## Homo sapiens B2R6X6 Peptidyl-prolyl cis-trans isomerase

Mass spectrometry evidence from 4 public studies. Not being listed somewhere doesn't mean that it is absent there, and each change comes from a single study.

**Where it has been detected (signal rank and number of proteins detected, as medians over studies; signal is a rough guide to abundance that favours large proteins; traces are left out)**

- gingival fibroblasts (Homo sapiens with Human alphaherpesvirus 1) | #910 of 5200 (1 study)
- hTERT-BJ-5ta fibroblasts | #830 of 2300 (1 study)
- liver microtissues | #700 of 1300 (1 study)
- coronary artery smooth muscle cells | #1600 of 4000 (1 study)

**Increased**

- human gingival fibroblasts cultured in vitro; HSV-1 infection 36 h vs 0 h: 2× (n=3)
- human gingival fibroblasts cultured in vitro; HSV-1 infection 48 h vs 0 h: 2.1× (n=3)
- human gingival fibroblasts cultured in vitro; HSV-1 infection 72 h vs 0 h: 2.4× (n=3)